**FA 14:0**

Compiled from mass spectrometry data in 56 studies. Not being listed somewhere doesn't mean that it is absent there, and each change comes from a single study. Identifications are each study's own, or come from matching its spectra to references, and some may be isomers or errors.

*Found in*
- blood plasma (Homo sapiens) — 12 studies
- blood serum (Homo sapiens) — 7 studies
- liver (Mus musculus) — 2 studies
- blood serum (Mus musculus) — 2 studies
- blood plasma (Rattus norvegicus) — 2 studies
- shoot (Arabidopsis thaliana) — 1 study
- blood serum (Bos taurus) — 1 study
- milk (Bos taurus) — 1 study
- larva (Danio rerio) — 1 study
- soymilk (Glycine max) — 1 study
- HEK293 cells (Homo sapiens) — 1 study
- liver (Homo sapiens) — 1 study
- K562 cells (Homo sapiens) — 1 study
- iPSC-derived cardiomyocytes (Homo sapiens) — 1 study
- HOG cells (Homo sapiens) — 1 study
- left ventricle (Homo sapiens) — 1 study
- A549 cells (Homo sapiens) — 1 study
- A549 cells (Homo sapiens with Rickettsia parkeri) — 1 study
- feces (Homo sapiens) — 1 study
- cerebrospinal fluid (Homo sapiens) — 1 study
- HCT116 spheroids (Homo sapiens) — 1 study
- HT-29 spheroids (Homo sapiens) — 1 study
- blood (Homo sapiens) — 1 study
- mammary epithelial stem-like cells (Homo sapiens) — 1 study
- temporal cortex (Brodmann area 38) (Homo sapiens) — 1 study
- HT-1080 cells (Homo sapiens) — 1 study
- MDS-L cells (Homo sapiens) — 1 study
- glioma stem cells (Homo sapiens) — 1 study
- liver (Macaca fascicularis) — 1 study
- blood serum (Macaca fascicularis) — 1 study
- hepatic portal vein serum (Macaca fascicularis) — 1 study
- heart (Mus musculus) — 1 study
- adrenal gland (Mus musculus) — 1 study
- brown adipose tissue (Mus musculus) — 1 study
- ear skin (Mus musculus) — 1 study
- kidney (Mus musculus) — 1 study
- small intestine (Mus musculus) — 1 study
- white adipose tissue (Mus musculus) — 1 study
- epididymal adipose tissue (Mus musculus) — 1 study
- cerebral cortex (Mus musculus) — 1 study
- skeletal muscle (Mus musculus) — 1 study
- bone marrow-derived macrophages (Mus musculus) — 1 study
- lung airways (Mus musculus) — 1 study
- blood serum (Mus musculus with Toxoplasma gondii) — 1 study
- lung (Mus musculus) — 1 study
- lung (Mus musculus with Mycobacterium tuberculosis) — 1 study
- blood plasma (Mus musculus) — 1 study
- CD8+ T cells (Mus musculus) — 1 study
- spleen (Myotis lucifugus) — 1 study
- spleen (Myotis lucifugus with Pseudogymnoascus destructans) — 1 study
- white adipose tissue (Myotis lucifugus) — 1 study
- hippocampus (Rattus norvegicus) — 1 study
- lung (Rattus norvegicus) — 1 study
- liver (Rattus norvegicus) — 1 study
- brown adipose tissue (Rattus norvegicus) — 1 study
- white adipose tissue (Rattus norvegicus) — 1 study
- kidney (Rattus norvegicus) — 1 study
- heart (Rattus norvegicus) — 1 study
- cultured cells (Salmonella enterica) — 1 study

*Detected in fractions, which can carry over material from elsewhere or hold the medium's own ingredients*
- culture medium (Cricetulus griseus) — 1 study
- kidney cortex, mitochondria (Rattus norvegicus) — 1 study

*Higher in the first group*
- peripheral blood serum of aged male cynomolgus macaques | high-fat high-sugar diet vs chow diet control | 2.7× (n=3)
- bone marrow-derived macrophages from male C57BL/6J mice | TLR4 ligand (48 h) vs untreated | 1.5× (n=4)
- bone marrow-derived macrophages differentiated in culture from C57BL/6J mice | TLR2 ligand (48 h) vs untreated | 1.6× (n=4)
- bone marrow-derived macrophages differentiated in culture from C57BL/6J mice | TLR3 ligand (48 h) vs untreated | 1.6× (n=4)
- bone marrow-derived macrophages differentiated in culture from C57BL/6J mice | TLR4 ligand (48 h) vs untreated | 1.7× (n=4)
- bone marrow-derived macrophages differentiated in culture from C57BL/6J mice | TLR7 ligand (48 h) vs untreated | 2.3× (n=4)
- bone marrow-derived macrophages differentiated in culture from C57BL/6J mice | TLR9 ligand (48 h) vs untreated | 2× (n=4)
- bone marrow-derived macrophages from C57BL/6J mice | TLR2 ligand (48 h) vs untreated, wild type | 1.9× (n=4)
- bone marrow-derived macrophages from C57BL/6J mice | TLR3 ligand (48 h) vs untreated, wild type | 1.9× (n=3)
- bone marrow-derived macrophages from C57BL/6J mice | TLR4 ligand (48 h) vs untreated, wild type | 1.8× (n=4)
- bone marrow-derived macrophages from C57BL/6J mice | TLR2 ligand (48 h) vs untreated | 2.4× (n=4)
- bone marrow-derived macrophages from C57BL/6J mice | TLR3 ligand (48 h) vs untreated | 2.3× (n=4)
- bone marrow-derived macrophages from C57BL/6J mice | TLR4 ligand (48 h) vs untreated | 2.6× (n=4)
- bone marrow-derived macrophages from C57BL/6J mice | TLR7 ligand (48 h) vs untreated | 3.4× (n=4); this study has 2 more such comparisons
- bone marrow-derived macrophages from C57BL/6J mice, wild-type | interferon-beta vs untreated | 1.6× (n=4)
- bone marrow-derived macrophages from C57BL/6J mice, wild-type | TLR3 ligand vs untreated | 1.9× (n=4)
- bone marrow-derived macrophages from C57BL/6J mice, wild-type | TLR4 ligand vs untreated | 2× (n=4)
- bone marrow-derived macrophages from C57BL/6J mice, wild-type | TLR4 ligand plus interferon-gamma vs untreated | 1.8× (n=4)
- liver of adult male mice | acute 5% CCl4 vs olive oil control | 1.5× (n=6)
- lung of adult female BALB/c mice | 4 weeks after Mycobacterium tuberculosis infection vs uninfected | 1.8× (n=6)
- lung of adult female BALB/c mice | 12 weeks after Mycobacterium tuberculosis infection vs uninfected | 1.8× (n=5)

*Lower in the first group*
- serum of 250-day-old female mice | high fat diet vs control diet, in wild-type mice | 2.3× (n=6)
- liver of aged male cynomolgus macaques | spontaneous type 2 diabetes vs healthy control, both on chow diet | 1.8× (n=3)